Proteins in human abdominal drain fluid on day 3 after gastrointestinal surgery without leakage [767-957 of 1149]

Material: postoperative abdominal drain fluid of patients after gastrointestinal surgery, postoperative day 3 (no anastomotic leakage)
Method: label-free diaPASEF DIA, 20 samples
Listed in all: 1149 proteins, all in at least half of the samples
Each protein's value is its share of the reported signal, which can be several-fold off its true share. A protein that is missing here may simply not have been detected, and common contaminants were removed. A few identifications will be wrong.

MYL1 (Myosin light chain 1/3, skeletal muscle isoform): 32 ppm, detected in 18 of 20; HNRNPL (Heterogeneous nuclear ribonucleoprotein L): 32 ppm, detected in 12 of 20; ADD1 (Alpha-adducin): 32 ppm, detected in 18 of 20; XRCC6 (X-ray repair cross-complementing protein 6): 32 ppm; PPP1R7 (Protein phosphatase 1 regulatory subunit 7): 32 ppm, detected in 17 of 20; TXNDC17 (Thioredoxin domain-containing protein 17): 32 ppm, detected in 19 of 20; SEPTIN7 (Septin-7): 32 ppm, detected in 19 of 20; PSMC2 (26S proteasome regulatory subunit 7): 32 ppm, detected in 15 of 20; CPPED1 (Serine/threonine-protein phosphatase CPPED1): 32 ppm, detected in 18 of 20; CAB39 (Calcium-binding protein 39): 32 ppm; FUBP1 (Far upstream element-binding protein 1): 32 ppm, detected in 16 of 20; GBE1 (1,4-alpha-glucan-branching enzyme): 32 ppm, detected in 15 of 20; PSMD2 (26S proteasome non-ATPase regulatory subunit 2): 32 ppm, detected in 18 of 20; PLIN4 (Perilipin-4): 32 ppm, detected in 14 of 20; HEBP1 (Heme-binding protein 1): 31 ppm, detected in 18 of 20; GCLC (Glutamate--cysteine ligase catalytic subunit): 31 ppm, detected in 17 of 20; CCT6A (T-complex protein 1 subunit zeta): 31 ppm, detected in 15 of 20; CORO1C (Coronin-1C): 31 ppm; FDPS (Farnesyl pyrophosphate synthase): 31 ppm; ANXA7 (Annexin A7): 31 ppm, detected in 15 of 20; MAPK3/MAPK1 (Mitogen-activated protein kinase 3): 31 ppm, detected in 14 of 20; SAR1A (Small COPII coat GTPase SAR1A): 31 ppm, detected in 18 of 20; TPM4 (Tropomyosin alpha-4 chain): 31 ppm, detected in 19 of 20; MXRA5 (Matrix-remodeling-associated protein 5): 31 ppm, detected in 19 of 20; POLQ (DNA polymerase theta): 30 ppm, detected in 11 of 20; PSMB9 (Proteasome subunit beta type-9): 30 ppm, detected in 18 of 20; WARS1 (Tryptophan--tRNA ligase, cytoplasmic): 30 ppm; RPL12 (Large ribosomal subunit protein uL11): 30 ppm.
ERP29 (Endoplasmic reticulum resident protein 29): 30 ppm, detected in 17 of 20; RPLP0 (Large ribosomal subunit protein uL10): 30 ppm; ICAM1 (Intercellular adhesion molecule 1): 30 ppm; THBS2 (Thrombospondin-2): 30 ppm; DAG1 (Dystroglycan 1): 30 ppm; NSF (Vesicle-fusing ATPase): 30 ppm, detected in 16 of 20; FCN1 (Ficolin-1): 30 ppm, detected in 14 of 20; RAB8B (Ras-related protein Rab-8B): 30 ppm, detected in 12 of 20; NHERF1 (Na(+)/H(+) exchange regulatory cofactor NHE-RF1): 29 ppm, detected in 19 of 20; ALDOC (Fructose-bisphosphate aldolase C): 29 ppm, detected in 17 of 20; HMOX1 (Heme oxygenase 1): 29 ppm, detected in 16 of 20; IGHV3-20 (Immunoglobulin heavy variable 3-20): 29 ppm, detected in 18 of 20; THBS4 (Thrombospondin-4): 29 ppm; RAB27A (Ras-related protein Rab-27A): 29 ppm, detected in 14 of 20; RBMX (RNA-binding motif protein, X chromosome): 29 ppm, detected in 17 of 20; ALDOB (Fructose-bisphosphate aldolase B): 29 ppm, detected in 14 of 20; FLOT1 (Flotillin-1): 29 ppm, detected in 17 of 20; RPS16 (Small ribosomal subunit protein uS9): 29 ppm, detected in 19 of 20; ALOX15 (Polyunsaturated fatty acid lipoxygenase ALOX15): 29 ppm, detected in 13 of 20; PAFAH1B3 (Platelet-activating factor acetylhydrolase IB subunit alpha1): 29 ppm, detected in 17 of 20; RAB18 (Ras-related protein Rab-18): 29 ppm, detected in 14 of 20; CDA (Cytidine deaminase): 29 ppm, detected in 19 of 20; SFPQ (Splicing factor, proline- and glutamine-rich): 28 ppm, detected in 17 of 20; RALA/RALB (Ras-related protein Ral-A): 28 ppm, detected in 15 of 20; PPBP (Platelet basic protein): 28 ppm, detected in 17 of 20; QPCT (Glutaminyl-peptide cyclotransferase): 28 ppm, detected in 17 of 20; RAB10 (Ras-related protein Rab-10): 28 ppm, detected in 19 of 20; ABHD14B (Putative protein-lysine deacylase ABHD14B): 28 ppm, detected in 18 of 20.
ATP5F1A (ATP synthase F(1) complex subunit alpha, mitochondrial): 28 ppm, detected in 14 of 20; RPS2 (Small ribosomal subunit protein uS5): 28 ppm, detected in 19 of 20; TAGLN (Transgelin): 28 ppm, detected in 19 of 20; PSMB5 (Proteasome subunit beta type-5): 28 ppm, detected in 18 of 20; NCF4 (Neutrophil cytosol factor 4): 28 ppm, detected in 19 of 20; PDIA4 (Protein disulfide-isomerase A4): 28 ppm, detected in 19 of 20; COL14A1 (Collagen alpha-1(XIV) chain): 27 ppm, detected in 18 of 20; PLBD1 (Phospholipase B-like 1): 27 ppm, detected in 14 of 20; MB (Myoglobin): 27 ppm, detected in 16 of 20; TUBAL3 (Tubulin alpha chain-like 3): 27 ppm, detected in 15 of 20; TWF2 (Twinfilin-2): 27 ppm, detected in 17 of 20; PRKACA (cAMP-dependent protein kinase catalytic subunit alpha): 27 ppm, detected in 15 of 20; NSFL1C (NSFL1 cofactor p47): 27 ppm, detected in 16 of 20; HCLS1 (Hematopoietic lineage cell-specific protein): 27 ppm, detected in 19 of 20; FUCA1 (Tissue alpha-L-fucosidase): 27 ppm, detected in 15 of 20; MYL6 (Myosin light polypeptide 6): 26 ppm, detected in 19 of 20; PSMC5 (26S proteasome regulatory subunit 8): 26 ppm, detected in 14 of 20; ALCAM (CD166 antigen): 26 ppm, detected in 18 of 20; SEPTIN9 (Septin-9): 26 ppm, detected in 18 of 20; HLA-B (HLA class I histocompatibility antigen, B alpha chain): 26 ppm, detected in 19 of 20; ACSL1 (Long-chain-fatty-acid--CoA ligase 1): 26 ppm, detected in 14 of 20; GET3 (ATPase GET3): 26 ppm, detected in 18 of 20; PTPRJ (Receptor-type tyrosine-protein phosphatase eta): 26 ppm, detected in 17 of 20; AP1S2 (AP-1 complex subunit sigma-2): 26 ppm, detected in 12 of 20; ILF2 (Interleukin enhancer-binding factor 2): 26 ppm, detected in 19 of 20; PDIA6 (Protein disulfide-isomerase A6): 26 ppm, detected in 17 of 20; CST6 (Cystatin-M): 25 ppm; PSMC3 (26S proteasome regulatory subunit 6A): 25 ppm, detected in 17 of 20.
CD47 (Leukocyte surface antigen CD47): 25 ppm, detected in 15 of 20; HARS1 (Histidine--tRNA ligase, cytoplasmic): 25 ppm, detected in 15 of 20; MRC1 (Macrophage mannose receptor 1): 25 ppm, detected in 19 of 20; HSPE1 (10 kDa heat shock protein, mitochondrial): 24 ppm, detected in 17 of 20; CARHSP1 (Calcium-regulated heat-stable protein 1): 24 ppm, detected in 15 of 20; AP2M1 (AP-2 complex subunit mu): 24 ppm, detected in 15 of 20; UBE2I (SUMO-conjugating enzyme UBC9): 24 ppm, detected in 15 of 20; MTHFD1 (C-1-tetrahydrofolate synthase, cytoplasmic): 24 ppm, detected in 18 of 20; FUCA2 (Plasma alpha-L-fucosidase): 24 ppm, detected in 15 of 20; PSMB3 (Proteasome subunit beta type-3): 24 ppm, detected in 19 of 20; FBLN2 (Fibulin-2): 24 ppm, detected in 18 of 20; DMTN (Dematin): 24 ppm, detected in 12 of 20; RNASET2 (Ribonuclease T2): 24 ppm, detected in 18 of 20; RAB14 (Ras-related protein Rab-14): 24 ppm, detected in 16 of 20; PSMD9 (26S proteasome non-ATPase regulatory subunit 9): 24 ppm, detected in 14 of 20; H2BC26 (Histone H2B type 3-B): 23 ppm, detected in 14 of 20; TPP2 (Tripeptidyl-peptidase 2): 23 ppm, detected in 14 of 20; LAMA2 (Laminin subunit alpha-2): 23 ppm, detected in 16 of 20; LANCL1 (Glutathione S-transferase LANCL1): 23 ppm, detected in 13 of 20; COL4A2 (Collagen alpha-2(IV) chain): 23 ppm, detected in 15 of 20; SRSF2 (Serine/arginine-rich splicing factor 2): 23 ppm, detected in 12 of 20; OLA1 (Obg-like ATPase 1): 23 ppm, detected in 13 of 20; ADAMTSL4 (ADAMTS-like protein 4): 23 ppm, detected in 14 of 20; PSAP (Prosaposin): 23 ppm, detected in 15 of 20; MARCKS (Myristoylated alanine-rich C-kinase substrate): 23 ppm, detected in 19 of 20; RPL15 (Large ribosomal subunit protein eL15): 23 ppm, detected in 12 of 20; ASL (Argininosuccinate lyase): 23 ppm, detected in 13 of 20; HDHD2 (Haloacid dehalogenase-like hydrolase domain-containing protein 2): 23 ppm, detected in 14 of 20.
ACE (Angiotensin-converting enzyme): 23 ppm, detected in 12 of 20; FUS (RNA-binding protein FUS): 23 ppm, detected in 14 of 20; CLIC4 (Chloride intracellular channel protein 4): 23 ppm, detected in 14 of 20; VPS26A (Vacuolar protein sorting-associated protein 26A): 23 ppm, detected in 17 of 20; TXNDC5 (Thioredoxin domain-containing protein 5): 23 ppm, detected in 19 of 20; MYH1/MYH2 (Myosin-1): 23 ppm, detected in 13 of 20; RPS7 (Small ribosomal subunit protein eS7): 23 ppm, detected in 18 of 20; ARCN1 (Coatomer subunit delta): 23 ppm, detected in 14 of 20; RAB8A (Ras-related protein Rab-8A): 22 ppm, detected in 15 of 20; RPS28 (Small ribosomal subunit protein eS28): 22 ppm, detected in 15 of 20; DARS1 (Aspartate--tRNA ligase, cytoplasmic): 22 ppm, detected in 16 of 20; ITGB1 (Integrin beta-1): 22 ppm, detected in 17 of 20; USP5 (Ubiquitin carboxyl-terminal hydrolase 5): 22 ppm, detected in 14 of 20; HEXB (Beta-hexosaminidase subunit beta): 22 ppm, detected in 17 of 20; TPT1 (Translationally-controlled tumor protein): 22 ppm, detected in 18 of 20; SNRPB/SNRPN (Small nuclear ribonucleoprotein-associated proteins B and B'): 22 ppm, detected in 17 of 20; RDX (Radixin): 22 ppm, detected in 16 of 20; SET (Protein SET): 22 ppm, detected in 13 of 20; OSTF1 (Osteoclast-stimulating factor 1): 22 ppm, detected in 18 of 20; RHOG (Rho-related GTP-binding protein RhoG): 22 ppm; DYNC1H1 (Cytoplasmic dynein 1 heavy chain 1): 21 ppm, detected in 18 of 20; RPL7A (Large ribosomal subunit protein eL8): 21 ppm, detected in 18 of 20; RSU1 (Ras suppressor protein 1): 21 ppm, detected in 13 of 20; PITHD1 (PITH domain-containing protein 1): 21 ppm, detected in 15 of 20; CANX (Calnexin): 21 ppm, detected in 13 of 20; RPS14 (Small ribosomal subunit protein uS11): 21 ppm, detected in 15 of 20; ADK (Adenosine kinase): 21 ppm, detected in 13 of 20; RUVBL1 (RuvB-like 1): 21 ppm, detected in 17 of 20.
MPP1 (55 kDa erythrocyte membrane protein): 21 ppm, detected in 18 of 20; ERAP1 (Endoplasmic reticulum aminopeptidase 1): 21 ppm, detected in 16 of 20; CYFIP2 (Cytoplasmic FMR1-interacting protein 2): 21 ppm, detected in 19 of 20; FLNC (Filamin-C): 21 ppm, detected in 18 of 20; PRG3 (Proteoglycan 3): 21 ppm, detected in 11 of 20; B3GNT2 (N-acetyllactosaminide beta-1,3-N-acetylglucosaminyltransferase 2): 20 ppm, detected in 19 of 20; GCLM (Glutamate--cysteine ligase regulatory subunit): 20 ppm, detected in 15 of 20; EWSR1 (RNA-binding protein EWS): 20 ppm, detected in 14 of 20; EIF3B (Eukaryotic translation initiation factor 3 subunit B): 20 ppm, detected in 16 of 20; PFAS (Phosphoribosylformylglycinamidine synthase): 20 ppm, detected in 11 of 20; PTBP1 (Polypyrimidine tract-binding protein 1): 20 ppm, detected in 15 of 20; COPB2 (Coatomer subunit beta'): 20 ppm, detected in 15 of 20; ATP1A1 (Sodium/potassium-transporting ATPase subunit alpha-1): 20 ppm, detected in 18 of 20; CAPZA2 (F-actin-capping protein subunit alpha-2): 20 ppm, detected in 18 of 20; DNM2 (Dynamin-2): 20 ppm, detected in 15 of 20; EEF1B2 (Elongation factor 1-beta): 20 ppm, detected in 14 of 20; MYADM (Myeloid-associated differentiation marker): 20 ppm, detected in 14 of 20; CYB5R3 (NADH-cytochrome b5 reductase 3): 20 ppm, detected in 13 of 20; DDI2 (Protein DDI1 homolog 2): 20 ppm, detected in 13 of 20; STMN1 (Stathmin): 20 ppm, detected in 16 of 20; RAB5C (Ras-related protein Rab-5C): 20 ppm, detected in 18 of 20; GGCT (Gamma-glutamylcyclotransferase): 20 ppm, detected in 13 of 20; CD109 (CD109 antigen): 20 ppm, detected in 16 of 20; CES1 (Liver carboxylesterase 1): 20 ppm, detected in 16 of 20; NONO (Non-POU domain-containing octamer-binding protein): 20 ppm, detected in 10 of 20; RAB1B (Ras-related protein Rab-1B): 20 ppm, detected in 18 of 20; PPA1 (Inorganic pyrophosphatase): 20 ppm, detected in 12 of 20; NCAM1 (Neural cell adhesion molecule 1): 20 ppm, detected in 17 of 20.
MYO1F (Unconventional myosin-If): 20 ppm, detected in 17 of 20; STX7 (Syntaxin-7): 19 ppm, detected in 14 of 20; FLII (Protein flightless-1 homolog): 19 ppm, detected in 16 of 20; HMBS (Porphobilinogen deaminase): 19 ppm, detected in 13 of 20; COPA (Coatomer subunit alpha): 19 ppm, detected in 19 of 20; AP2A1 (AP-2 complex subunit alpha-1): 19 ppm, detected in 14 of 20; PRKAR1A (cAMP-dependent protein kinase type I-alpha regulatory subunit): 19 ppm, detected in 16 of 20; EIF3A (Eukaryotic translation initiation factor 3 subunit A): 19 ppm, detected in 19 of 20; NIBAN1 (Protein Niban 1): 19 ppm, detected in 16 of 20; PSMD5 (26S proteasome non-ATPase regulatory subunit 5): 19 ppm, detected in 14 of 20; PAICS (Bifunctional phosphoribosylaminoimidazole carboxylase/phosphoribosylaminoimidazole succinocarboxamide synthetase): 19 ppm, detected in 15 of 20; CYCS (Cytochrome c): 19 ppm, detected in 16 of 20; CMPK1 (UMP-CMP kinase): 19 ppm, detected in 15 of 20; MAPRE1 (Microtubule-associated protein RP/EB family member 1): 19 ppm, detected in 18 of 20; IGLV5-37 (Immunoglobulin lambda variable 5-37): 19 ppm, detected in 12 of 20; MPST (3-mercaptopyruvate sulfurtransferase): 19 ppm, detected in 12 of 20; NUTF2 (Nuclear transport factor 2): 18 ppm, detected in 11 of 20; RTN3 (Reticulon-3): 18 ppm, detected in 12 of 20; PADI2 (Protein-arginine deiminase type-2): 18 ppm, detected in 13 of 20; UROD (Uroporphyrinogen decarboxylase): 18 ppm, detected in 13 of 20; SULT1A1 (Sulfotransferase 1A1): 18 ppm, detected in 13 of 20; AMPD3 (AMP deaminase 3): 18 ppm, detected in 13 of 20; ACAT2 (Acetyl-CoA acetyltransferase, cytosolic): 18 ppm, detected in 14 of 20.